Title: Bos taurus Uncharacterized protein (IRF2BPL)

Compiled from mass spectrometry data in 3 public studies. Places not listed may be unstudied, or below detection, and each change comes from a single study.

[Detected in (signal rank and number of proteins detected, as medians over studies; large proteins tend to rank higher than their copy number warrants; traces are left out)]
- arcuate nucleus	#2100 of 4300 (1 study)
- anterior pituitary	#2000 of 3800 (1 study)
- testis	#2600 of 4400 (1 study)